Title: Proximity partners of Kir2.1 Δ314-315 mutant versus wild-type Kir2.1 in human Flp-In T-REx 293 cells (1 to 201 of 402)

Kir2.1 (KCNJ2) is an inward rectifier potassium channel that controls the resting potential of cardiomyocytes. The Δ314-315 deletion, a type-1 Andersen-Tawil syndrome mutation, traps the channel in the Golgi, whereas the wild-type protein reaches the plasma membrane. Both versions were fused to the biotin ligase BirA* and expressed inducibly in human embryonic kidney-derived Flp-In T-REx 293 cells, and biotinylated neighbours were captured on streptavidin, so this comparison shows how the channel's surroundings shift when it fails to reach the surface.

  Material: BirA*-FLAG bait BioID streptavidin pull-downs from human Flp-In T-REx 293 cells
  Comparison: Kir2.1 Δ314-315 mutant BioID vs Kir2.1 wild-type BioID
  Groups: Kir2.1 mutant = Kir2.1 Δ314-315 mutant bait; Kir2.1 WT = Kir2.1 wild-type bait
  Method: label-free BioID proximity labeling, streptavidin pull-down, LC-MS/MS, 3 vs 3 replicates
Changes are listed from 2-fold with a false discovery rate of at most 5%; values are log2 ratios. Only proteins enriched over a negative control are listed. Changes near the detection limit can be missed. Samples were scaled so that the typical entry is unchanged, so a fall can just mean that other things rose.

Of 1247 proteins compared, 122 were higher and 280 lower in “Kir2.1 mutant” than in “Kir2.1 WT”.

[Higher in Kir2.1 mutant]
{"gene": "ADGRA3", "protein_name": "Adhesion G protein-coupled receptor A3", "log2_ratio": "+5.2", "same_direction_in": "2/2"}
{"gene": "STUB1", "protein_name": "E3 ubiquitin-protein ligase CHIP", "log2_ratio": "+3.7", "same_direction_in": "3/3"}
{"gene": "GGA1", "protein_name": "ADP-ribosylation factor-binding protein GGA1", "log2_ratio": "+3.0", "same_direction_in": "3/3"}
{"gene": "SRP72", "protein_name": "Signal recognition particle subunit SRP72", "log2_ratio": "+2.8", "same_direction_in": "3/3"}
{"gene": "NACA", "protein_name": "Nascent polypeptide-associated complex subunit alpha, muscle-specific form", "log2_ratio": "+2.7", "same_direction_in": "3/3"}
{"gene": "GGT7", "protein_name": "Glutathione hydrolase 7", "log2_ratio": "+2.6", "same_direction_in": "3/3"}
{"gene": "BAG3", "protein_name": "BAG family molecular chaperone regulator 3", "log2_ratio": "+2.4", "same_direction_in": "3/3"}
{"gene": "FAF2", "protein_name": "FAS-associated factor 2", "log2_ratio": "+2.4", "same_direction_in": "3/3"}
{"gene": "AP1AR", "protein_name": "AP-1 complex-associated regulatory protein", "log2_ratio": "+2.4", "same_direction_in": "3/3"}
{"gene": "SNX5", "protein_name": "Sorting nexin-5", "log2_ratio": "+2.3", "same_direction_in": "3/3"}
{"gene": "SNX6", "protein_name": "Sorting nexin-6", "log2_ratio": "+2.3", "same_direction_in": "3/3"}
{"gene": "KCNJ8", "protein_name": "ATP-sensitive inward rectifier potassium channel 8", "log2_ratio": "+2.3", "same_direction_in": "3/3"}
{"gene": "ZNF622", "protein_name": "Cytoplasmic 60S subunit biogenesis factor ZNF622", "log2_ratio": "+2.3", "same_direction_in": "3/3"}
{"gene": "IGF2R", "protein_name": "Cation-independent mannose-6-phosphate receptor", "log2_ratio": "+2.3", "same_direction_in": "3/3"}
{"gene": "ARFGAP3", "protein_name": "ADP-ribosylation factor GTPase-activating protein 3", "log2_ratio": "+2.3", "same_direction_in": "3/3"}
{"gene": "GGA3", "protein_name": "ADP-ribosylation factor-binding protein GGA3", "log2_ratio": "+2.3", "same_direction_in": "3/3"}
{"gene": "GORASP2", "protein_name": "Golgi reassembly-stacking protein 2", "log2_ratio": "+2.2", "same_direction_in": "3/3"}
{"gene": "CLINT1", "protein_name": "Clathrin interactor 1", "log2_ratio": "+2.2", "same_direction_in": "3/3"}
{"gene": "SNX2", "protein_name": "Sorting nexin-2", "log2_ratio": "+2.2", "same_direction_in": "3/3"}
{"gene": "SPCS1", "protein_name": "Signal peptidase complex subunit 1", "log2_ratio": "+2.1", "same_direction_in": "3/3"}
{"gene": "NMT1", "protein_name": "Glycylpeptide N-tetradecanoyltransferase 1", "log2_ratio": "+2.1", "same_direction_in": "3/3"}
{"gene": "SLC30A7", "protein_name": "Zinc transporter 7", "log2_ratio": "+2.1", "same_direction_in": "3/3"}
{"gene": "STAM", "protein_name": "Signal transducing adapter molecule 1", "log2_ratio": "+2.1", "same_direction_in": "3/3"}
{"gene": "LRRC59", "protein_name": "Leucine-rich repeat-containing protein 59", "log2_ratio": "+2.0", "same_direction_in": "3/3"}
{"gene": "COPG2", "protein_name": "Coatomer subunit gamma-2", "log2_ratio": "+2.0", "same_direction_in": "3/3"}
{"gene": "BAG2", "protein_name": "BAG family molecular chaperone regulator 2", "log2_ratio": "+2.0", "same_direction_in": "3/3"}
{"gene": "EPS15", "protein_name": "Epidermal growth factor receptor substrate 15", "log2_ratio": "+2.0", "same_direction_in": "3/3"}
{"gene": "ALDH3A2", "protein_name": "Aldehyde dehydrogenase family 3 member A2", "log2_ratio": "+1.9", "same_direction_in": "3/3"}
{"gene": "RABL3", "protein_name": "Rab-like protein 3", "log2_ratio": "+1.9", "same_direction_in": "3/3"}
{"gene": "PSMD4", "protein_name": "26S proteasome non-ATPase regulatory subunit 4", "log2_ratio": "+1.8", "same_direction_in": "3/3"}
{"gene": "SRP54", "protein_name": "Signal recognition particle subunit SRP54", "log2_ratio": "+1.8", "same_direction_in": "3/3"}
{"gene": "SQSTM1", "protein_name": "Sequestosome-1", "log2_ratio": "+1.8", "same_direction_in": "3/3"}
{"gene": "SMAP2", "protein_name": "Stromal membrane-associated protein 2", "log2_ratio": "+1.8", "same_direction_in": "3/3"}
{"gene": "TXNL1", "protein_name": "Thioredoxin-like protein 1", "log2_ratio": "+1.7", "same_direction_in": "3/3"}
{"gene": "YIF1A", "protein_name": "Protein YIF1A", "log2_ratio": "+1.7", "same_direction_in": "3/3"}
{"gene": "SNX1", "protein_name": "Sorting nexin-1", "log2_ratio": "+1.7", "same_direction_in": "3/3"}
{"gene": "TOM1L2", "protein_name": "TOM1-like protein 2", "log2_ratio": "+1.7", "same_direction_in": "3/3"}
{"gene": "NAA10", "protein_name": "N-alpha-acetyltransferase 10", "log2_ratio": "+1.7", "same_direction_in": "3/3"}
{"gene": "NAA15", "protein_name": "N-alpha-acetyltransferase 15, NatA auxiliary subunit", "log2_ratio": "+1.7", "same_direction_in": "3/3"}
{"gene": "SEC23B", "protein_name": "Protein transport protein Sec23B", "log2_ratio": "+1.7", "same_direction_in": "3/3"}
{"gene": "SEC23IP", "protein_name": "SEC23-interacting protein", "log2_ratio": "+1.7", "same_direction_in": "3/3"}
{"gene": "VEZT", "protein_name": "Vezatin", "log2_ratio": "+1.6", "same_direction_in": "3/3"}
{"gene": "SNX3", "protein_name": "Sorting nexin-3", "log2_ratio": "+1.6", "same_direction_in": "3/3"}
{"gene": "SEC23A", "protein_name": "Protein transport protein Sec23A", "log2_ratio": "+1.6", "same_direction_in": "3/3"}
{"gene": "TOM1", "protein_name": "Target of Myb1 membrane trafficking protein", "log2_ratio": "+1.6", "same_direction_in": "3/3"}
{"gene": "CCDC50", "protein_name": "Coiled-coil domain-containing protein 50", "log2_ratio": "+1.6", "same_direction_in": "3/3"}
{"gene": "PKMYT1", "protein_name": "Membrane-associated tyrosine- and threonine-specific cdc2-inhibitory kinase", "log2_ratio": "+1.5", "same_direction_in": "3/3"}
{"gene": "HIP1", "protein_name": "Huntingtin-interacting protein 1", "log2_ratio": "+1.5", "same_direction_in": "3/3"}
{"gene": "ARCN1", "protein_name": "Coatomer subunit delta", "log2_ratio": "+1.5", "same_direction_in": "3/3"}
{"gene": "LSG1", "protein_name": "Large subunit GTPase 1 homolog", "log2_ratio": "+1.5", "same_direction_in": "3/3"}
{"gene": "SCFD1", "protein_name": "Sec1 family domain-containing protein 1", "log2_ratio": "+1.5", "same_direction_in": "3/3"}
{"gene": "NPLOC4", "protein_name": "Nuclear protein localization protein 4 homolog", "log2_ratio": "+1.5", "same_direction_in": "3/3"}
{"gene": "STAM2", "protein_name": "Signal transducing adapter molecule 2", "log2_ratio": "+1.5", "same_direction_in": "3/3"}
{"gene": "SEC24B", "protein_name": "Protein transport protein Sec24B", "log2_ratio": "+1.5", "same_direction_in": "3/3"}
{"gene": "MACO1", "protein_name": "Macoilin", "log2_ratio": "+1.4", "same_direction_in": "3/3"}
{"gene": "VRK2", "protein_name": "Serine/threonine-protein kinase VRK2", "log2_ratio": "+1.4", "same_direction_in": "3/3"}

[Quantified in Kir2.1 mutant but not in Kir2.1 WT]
{"symbol": "ARL6IP5", "name": "PRA1 family protein 3", "replicates_detected": "3/3"}
{"symbol": "UFD1", "name": "Ubiquitin recognition factor in ER-associated degradation protein 1", "replicates_detected": "3/3"}
{"symbol": "DNAJC7", "name": "DnaJ homolog subfamily C member 7", "replicates_detected": "3/3"}
{"symbol": "GPR89B", "name": "Golgi pH regulator B", "replicates_detected": "3/3"}
{"symbol": "PSMD1", "name": "26S proteasome non-ATPase regulatory subunit 1", "replicates_detected": "3/3"}
{"symbol": "BAMBI", "name": "BMP and activin membrane-bound inhibitor homolog", "replicates_detected": "3/3"}
{"symbol": "ARFIP1", "name": "Arfaptin-1", "replicates_detected": "3/3"}
{"symbol": "NAA35", "name": "N-alpha-acetyltransferase 35, NatC auxiliary subunit", "replicates_detected": "3/3"}
{"symbol": "NIPSNAP1", "name": "Protein NipSnap homolog 1", "replicates_detected": "3/3"}
{"symbol": "TOM1L1", "name": "TOM1-like protein 1", "replicates_detected": "3/3"}
{"symbol": "CYLD", "name": "Ubiquitin carboxyl-terminal hydrolase CYLD", "replicates_detected": "3/3"}
{"symbol": "TMEM214", "name": "Transmembrane protein 214", "replicates_detected": "3/3"}
{"symbol": "RABEP1", "name": "Rab GTPase-binding effector protein 1", "replicates_detected": "3/3"}
{"symbol": "PDIA3", "name": "Protein disulfide-isomerase A3", "replicates_detected": "3/3"}
{"symbol": "RINT1", "name": "RAD50-interacting protein 1", "replicates_detected": "3/3"}
{"symbol": "PDE3B", "name": "cGMP-inhibited 3',5'-cyclic phosphodiesterase 3B", "replicates_detected": "3/3"}
{"symbol": "NFXL1", "name": "NF-X1-type zinc finger protein NFXL1", "replicates_detected": "3/3"}
{"symbol": "VPS37A", "name": "Vacuolar protein sorting-associated protein 37A", "replicates_detected": "3/3"}
{"symbol": "TMEM184B", "name": "Transmembrane protein 184B", "replicates_detected": "3/3"}
{"symbol": "EPN1", "name": "Epsin-1", "replicates_detected": "3/3"}
{"symbol": "SPATA2", "name": "Spermatogenesis-associated protein 2", "replicates_detected": "3/3"}
{"symbol": "CYB5R1", "name": "NADH-cytochrome b5 reductase 1", "replicates_detected": "3/3"}
{"symbol": "HEXB", "name": "Beta-hexosaminidase subunit beta", "replicates_detected": "3/3"}
{"symbol": "ZDHHC13", "name": "Palmitoyltransferase ZDHHC13", "replicates_detected": "3/3"}
{"symbol": "MAP3K7", "name": "Mitogen-activated protein kinase kinase kinase 7", "replicates_detected": "3/3"}
{"symbol": "NAA38", "name": "N-alpha-acetyltransferase 38, NatC auxiliary subunit", "replicates_detected": "3/3"}
{"symbol": "CUEDC1", "name": "CUE domain-containing protein 1", "replicates_detected": "3/3"}
{"symbol": "PLEKHA8", "name": "Pleckstrin homology domain-containing family A member 8", "replicates_detected": "3/3"}
{"symbol": "PPIB", "name": "Peptidyl-prolyl cis-trans isomerase B", "replicates_detected": "3/3"}
{"symbol": "CGRRF1", "name": "Cell growth regulator with RING finger domain protein 1", "replicates_detected": "3/3"}
{"symbol": "TMEM59", "name": "Transmembrane protein 59", "replicates_detected": "3/3"}
{"symbol": "GBA2", "name": "Non-lysosomal glucosylceramidase", "replicates_detected": "3/3"}
{"symbol": "RNF34", "name": "E3 ubiquitin-protein ligase RNF34", "replicates_detected": "3/3"}

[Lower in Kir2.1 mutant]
{"gene": "TULP3", "name": "Tubby-related protein 3", "log2_ratio": -4.2, "same_direction_in": "2/2"}
{"gene": "MPP7", "name": "MAGUK p55 subfamily member 7", "log2_ratio": -3.8, "same_direction_in": "3/3"}
{"gene": "ANKRD26", "name": "Ankyrin repeat domain-containing protein 26", "log2_ratio": -3.7, "same_direction_in": "2/2"}
{"gene": "SCRIB", "name": "Protein scribble homolog", "log2_ratio": -3.6, "same_direction_in": "3/3"}
{"gene": "DLG1", "name": "Disks large homolog 1", "log2_ratio": -3.5, "same_direction_in": "3/3"}
{"gene": "CD99", "name": "CD99 antigen", "log2_ratio": -3.5, "same_direction_in": "3/3"}
{"gene": "SLC7A5", "name": "Large neutral amino acids transporter small subunit 1", "log2_ratio": -3.4, "same_direction_in": "3/3"}
{"gene": "ITGA1", "name": "Integrin alpha-1", "log2_ratio": -3.3, "same_direction_in": "3/3"}
{"gene": "TMEM138", "name": "Transmembrane protein 138", "log2_ratio": -3.2, "same_direction_in": "2/2"}
{"gene": "CDC42EP1", "name": "Cdc42 effector protein 1", "log2_ratio": -3.1, "same_direction_in": "3/3"}
{"gene": "SLC1A5", "name": "Neutral amino acid transporter B(0)", "log2_ratio": -3.1, "same_direction_in": "3/3"}
{"gene": "SLC12A2", "name": "Solute carrier family 12 member 2", "log2_ratio": -3.0, "same_direction_in": "3/3"}
{"gene": "MCAM", "name": "Cell surface glycoprotein MUC18", "log2_ratio": -3.0, "same_direction_in": "3/3"}
{"gene": "LLGL1", "name": "Lethal(2) giant larvae protein homolog 1", "log2_ratio": -3.0, "same_direction_in": "3/3"}
{"gene": "DST", "name": "Dystonin", "log2_ratio": -3.0, "same_direction_in": "3/3"}
{"gene": "AFDN", "name": "Afadin", "log2_ratio": -2.9, "same_direction_in": "3/3"}
{"gene": "FLVCR1", "name": "Choline/ethanolamine transporter FLVCR1", "log2_ratio": -2.9, "same_direction_in": "3/3"}
{"gene": "ITGA2", "name": "Integrin alpha-2", "log2_ratio": -2.9, "same_direction_in": "3/3"}
{"gene": "SRC", "name": "Proto-oncogene tyrosine-protein kinase Src", "log2_ratio": -2.9, "same_direction_in": "2/2"}
{"gene": "SLC29A1", "name": "Equilibrative nucleoside transporter 1", "log2_ratio": -2.9, "same_direction_in": "3/3"}
{"gene": "SLC39A10", "name": "Zinc transporter ZIP10", "log2_ratio": -2.8, "same_direction_in": "3/3"}
{"gene": "ALCAM", "name": "CD166 antigen", "log2_ratio": -2.8, "same_direction_in": "3/3"}
{"gene": "SH3BP4", "name": "SH3 domain-binding protein 4", "log2_ratio": -2.8, "same_direction_in": "3/3"}
{"gene": "EPB41L2", "name": "Band 4.1-like protein 2", "log2_ratio": -2.7, "same_direction_in": "3/3"}
{"gene": "EFNB1", "name": "Ephrin-B1", "log2_ratio": -2.7, "same_direction_in": "3/3"}
{"gene": "ABLIM1", "name": "Actin-binding LIM protein 1", "log2_ratio": -2.7, "same_direction_in": "3/3"}
{"gene": "EFNB2", "name": "Ephrin-B2", "log2_ratio": -2.7, "same_direction_in": "3/3"}
{"gene": "MARCKS", "name": "Myristoylated alanine-rich C-kinase substrate", "log2_ratio": -2.6, "same_direction_in": "3/3"}
{"gene": "CTNND1", "name": "Catenin delta-1", "log2_ratio": -2.6, "same_direction_in": "3/3"}
{"gene": "YES1", "name": "Tyrosine-protein kinase Yes", "log2_ratio": -2.6, "same_direction_in": "2/2"}
{"gene": "SLC6A8", "name": "Sodium- and chloride-dependent creatine transporter 1", "log2_ratio": -2.6, "same_direction_in": "3/3"}
{"gene": "NECTIN2", "name": "Nectin-2", "log2_ratio": -2.6, "same_direction_in": "3/3"}
{"gene": "BAIAP2", "name": "BAR/IMD domain-containing adapter protein 2", "log2_ratio": -2.5, "same_direction_in": "3/3"}
{"gene": "GPRIN1", "name": "G protein-regulated inducer of neurite outgrowth 1", "log2_ratio": -2.5, "same_direction_in": "3/3"}
{"gene": "EPB41L1", "name": "Band 4.1-like protein 1", "log2_ratio": -2.5, "same_direction_in": "3/3"}
{"gene": "DEPDC1B", "name": "DEP domain-containing protein 1B", "log2_ratio": -2.5, "same_direction_in": "3/3"}
{"gene": "SLC7A6", "name": "Y+L amino acid transporter 2", "log2_ratio": -2.5, "same_direction_in": "2/2"}
{"gene": "PTPN13", "name": "Tyrosine-protein phosphatase non-receptor type 13", "log2_ratio": -2.5, "same_direction_in": "2/2"}
{"gene": "ROR2", "name": "Tyrosine-protein kinase transmembrane receptor ROR2", "log2_ratio": -2.5, "same_direction_in": "3/3"}
{"gene": "FARP1", "name": "FERM, ARHGEF and pleckstrin domain-containing protein 1", "log2_ratio": -2.4, "same_direction_in": "2/2"}
{"gene": "PCDH7", "name": "Protocadherin-7", "log2_ratio": -2.4, "same_direction_in": "3/3"}
{"gene": "SEPTIN7", "name": "Septin-7", "log2_ratio": -2.4, "same_direction_in": "3/3"}
{"gene": "TMEM165", "name": "Putative divalent cation/proton antiporter TMEM165", "log2_ratio": -2.4, "same_direction_in": "2/2"}
{"gene": "PRAF2", "name": "PRA1 family protein 2", "log2_ratio": -2.4, "same_direction_in": "3/3"}
{"gene": "TNFRSF10B", "name": "Tumor necrosis factor receptor superfamily member 10B", "log2_ratio": -2.4, "same_direction_in": "2/2"}
{"gene": "ADGRL2", "name": "Adhesion G protein-coupled receptor L2", "log2_ratio": -2.3, "same_direction_in": "3/3"}
{"gene": "DAG1", "name": "Dystroglycan 1", "log2_ratio": -2.3, "same_direction_in": "2/2"}
{"gene": "FLOT2", "name": "Flotillin-2", "log2_ratio": -2.3, "same_direction_in": "3/3"}
{"gene": "LSR", "name": "Lipolysis-stimulated lipoprotein receptor", "log2_ratio": -2.3, "same_direction_in": "3/3"}
{"gene": "SLC7A11", "name": "Cystine/glutamate transporter", "log2_ratio": -2.3, "same_direction_in": "2/2"}
{"gene": "DLG3", "name": "Disks large homolog 3", "log2_ratio": -2.3, "same_direction_in": "3/3"}
{"gene": "SLC3A2", "name": "Amino acid transporter heavy chain SLC3A2", "log2_ratio": -2.3, "same_direction_in": "3/3"}
{"gene": "SNAP23", "name": "Synaptosomal-associated protein 23", "log2_ratio": -2.3, "same_direction_in": "3/3"}
{"gene": "SLC5A3", "name": "Sodium/myo-inositol cotransporter", "log2_ratio": -2.3, "same_direction_in": "3/3"}
{"gene": "PLEKHA5", "name": "Pleckstrin homology domain-containing family A member 5", "log2_ratio": -2.2, "same_direction_in": "3/3"}
{"gene": "ITGA6", "name": "Integrin alpha-6", "log2_ratio": -2.2, "same_direction_in": "3/3"}

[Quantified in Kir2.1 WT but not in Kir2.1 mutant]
{"gene_name": "CSNK1G3", "description": "Casein kinase I isoform gamma-3", "replicates_detected": "3/3"}
{"gene_name": "EPB41L5", "description": "Band 4.1-like protein 5", "replicates_detected": "3/3"}
{"gene_name": "FAM234A", "description": "Protein FAM234A", "replicates_detected": "3/3"}
{"gene_name": "KCNJ16", "description": "Inward rectifier potassium channel 16", "replicates_detected": "3/3"}
{"gene_name": "EFNB3", "description": "Ephrin-B3", "replicates_detected": "3/3"}
{"gene_name": "F11R", "description": "Junctional adhesion molecule A", "replicates_detected": "3/3"}
{"gene_name": "CDC42EP4", "description": "Cdc42 effector protein 4", "replicates_detected": "3/3"}
{"gene_name": "PPFIBP1", "description": "Liprin-beta-1", "replicates_detected": "3/3"}
{"gene_name": "LRRC1", "description": "Leucine-rich repeat-containing protein 1", "replicates_detected": "3/3"}
{"gene_name": "EPB41L4B", "description": "Band 4.1-like protein 4B", "replicates_detected": "3/3"}
{"gene_name": "AHCY", "description": "Adenosylhomocysteinase", "replicates_detected": "3/3"}
{"gene_name": "WDR20", "description": "WD repeat-containing protein 20", "replicates_detected": "3/3"}
{"gene_name": "SLC1A3", "description": "Excitatory amino acid transporter 1", "replicates_detected": "3/3"}
{"gene_name": "DLGAP4", "description": "Disks large-associated protein 4", "replicates_detected": "3/3"}
{"gene_name": "FARP2", "description": "FERM, ARHGEF and pleckstrin domain-containing protein 2", "replicates_detected": "3/3"}
{"gene_name": "PLPP1", "description": "Phospholipid phosphatase 1", "replicates_detected": "3/3"}
{"gene_name": "SLC5A6", "description": "Sodium-dependent multivitamin transporter", "replicates_detected": "3/3"}
{"gene_name": "ANK3", "description": "Ankyrin-3", "replicates_detected": "3/3"}
{"gene_name": "PARD6B", "description": "Partitioning defective 6 homolog beta", "replicates_detected": "3/3"}
{"gene_name": "SNTB2", "description": "Beta-2-syntrophin", "replicates_detected": "3/3"}
{"gene_name": "CEP89", "description": "Centrosomal protein of 89 kDa", "replicates_detected": "3/3"}
{"gene_name": "PRRT4", "description": "Proline-rich transmembrane protein 4", "replicates_detected": "3/3"}
{"gene_name": "ITGA4", "description": "Integrin alpha-4", "replicates_detected": "3/3"}
{"gene_name": "PRKAR2B", "description": "cAMP-dependent protein kinase type II-beta regulatory subunit", "replicates_detected": "3/3"}
{"gene_name": "FLRT3", "description": "Leucine-rich repeat transmembrane protein FLRT3", "replicates_detected": "3/3"}
{"gene_name": "CLDND1", "description": "Claudin domain-containing protein 1", "replicates_detected": "3/3"}
{"gene_name": "UTRN", "description": "Utrophin", "replicates_detected": "3/3"}
{"gene_name": "EPHA3", "description": "Ephrin type-A receptor 3", "replicates_detected": "3/3"}
{"gene_name": "AKAP5", "description": "A-kinase anchor protein 5", "replicates_detected": "3/3"}
{"gene_name": "ITGA3", "description": "Integrin alpha-3", "replicates_detected": "3/3"}
{"gene_name": "ITGA7", "description": "Integrin alpha-7", "replicates_detected": "3/3"}
{"gene_name": "ADAM22", "description": "Disintegrin and metalloproteinase domain-containing protein 22", "replicates_detected": "3/3"}
{"gene_name": "CSNK1G2", "description": "Casein kinase I isoform gamma-2", "replicates_detected": "3/3"}
{"gene_name": "IGSF3", "description": "Immunoglobulin superfamily member 3", "replicates_detected": "3/3"}
{"gene_name": "MTMR10", "description": "Myotubularin-related protein 10", "replicates_detected": "3/3"}
{"gene_name": "TIAM1", "description": "Rho guanine nucleotide exchange factor TIAM1", "replicates_detected": "3/3"}
{"gene_name": "PKP2", "description": "Plakophilin-2", "replicates_detected": "3/3"}
{"gene_name": "SLC43A1", "description": "Large neutral amino acids transporter small subunit 3", "replicates_detected": "3/3"}
{"gene_name": "STEAP2", "description": "Metalloreductase STEAP2", "replicates_detected": "3/3"}
{"gene_name": "KIF26B", "description": "Kinesin-like protein KIF26B", "replicates_detected": "3/3"}
{"gene_name": "ROBO2", "description": "Roundabout homolog 2", "replicates_detected": "3/3"}
{"gene_name": "MET", "description": "Hepatocyte growth factor receptor", "replicates_detected": "3/3"}
{"gene_name": "XPR1", "description": "Solute carrier family 53 member 1", "replicates_detected": "3/3"}
{"gene_name": "C1orf21", "description": "Uncharacterized protein C1orf21", "replicates_detected": "3/3"}
{"gene_name": "SNAP25", "description": "Synaptosomal-associated protein 25", "replicates_detected": "3/3"}
{"gene_name": "DCBLD1", "description": "Discoidin, CUB and LCCL domain-containing protein 1", "replicates_detected": "3/3"}
{"gene_name": "SHISA8", "description": "Protein shisa-8", "replicates_detected": "3/3"}
{"gene_name": "TBC1D10B", "description": "TBC1 domain family member 10B", "replicates_detected": "3/3"}
{"gene_name": "KCNJ4", "description": "Inward rectifier potassium channel 4", "replicates_detected": "3/3"}
{"gene_name": "ZDHHC18", "description": "Palmitoyltransferase ZDHHC18", "replicates_detected": "3/3"}
{"gene_name": "DMD", "description": "Dystrophin", "replicates_detected": "3/3"}
{"gene_name": "CPNE8", "description": "Copine-8", "replicates_detected": "3/3"}
{"gene_name": "PLEKHA7", "description": "Pleckstrin homology domain-containing family A member 7", "replicates_detected": "3/3"}
{"gene_name": "NECTIN1", "description": "Nectin-1", "replicates_detected": "3/3"}
{"gene_name": "SLC26A6", "description": "Solute carrier family 26 member 6", "replicates_detected": "3/3"}
{"gene_name": "LRP6", "description": "Low-density lipoprotein receptor-related protein 6", "replicates_detected": "3/3"}

Proteins favoured by the mutant include protein quality-control factors (STUB1, BAG2, BAG3), Golgi adaptors GGA1 and GGA3, coatomer subunits and sorting nexins, whereas those favoured by the wild type are mostly cell-surface partners such as MAGUK scaffolds (DLG1, MPP7), polarity proteins (SCRIB, LLGL1), junction proteins (AFDN, CTNND1), dystroglycan and integrins. The mutant bait itself was recovered at lower levels than the wild-type bait, which may contribute to some of the decreases.